ZMO0101 NAD-dependent epimerase/dehydratase, Zymomonas mobilis

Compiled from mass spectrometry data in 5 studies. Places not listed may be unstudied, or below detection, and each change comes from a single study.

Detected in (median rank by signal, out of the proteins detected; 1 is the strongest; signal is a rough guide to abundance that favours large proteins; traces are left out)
• cultured cells: no. 1000 of 1600 (2 studies, 980 to 1000)

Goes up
• oxygen exposure for 120 min vs anaerobic time zero, in Zymomonas mobilis ZM4 cultures in minimal glucose medium: 2.7-fold (n=3)
• cellobiose-adapted growth vs glucose growth, in cell pellets of Zymomonas mobilis ZM4 expressing Caulobacter crescentus glycosyl hydrolase GH3: 3.1-fold (n=3)
• aerobic vs anaerobic growth, rich medium, growth phase, in Zymomonas mobilis ZM4 cells grown in rich medium with glucose: 86-fold (n=3)
• aerobic vs anaerobic growth, rich medium, stationary phase, in Zymomonas mobilis ZM4 cells grown in rich medium with glucose: quantified only in RMG aerobic stationary (n=3)
• minimal vs rich medium, anaerobic, stationary phase, in Zymomonas mobilis ZM4 cells grown in minimal medium with glucose vs Zymomonas mobilis ZM4 cells grown in rich medium with glucose: quantified only in MMG anaerobic stationary (n=3)
• 25% hydrolysate vs minimal medium, in Zymomonas mobilis ZM4 cultures grown anaerobically: 11-fold (n=3)
• 50% hydrolysate vs minimal medium, in Zymomonas mobilis ZM4 cultures grown anaerobically: 10-fold (n=3)
• 100% hydrolysate vs minimal medium, in Zymomonas mobilis ZM4 cultures grown anaerobically: 6.5-fold (n=3)
• 0.3 M ethanol vs untreated minimal medium, in Zymomonas mobilis ZM4 cultures grown anaerobically: 2.7-fold (n=3); this study has 4 more such comparisons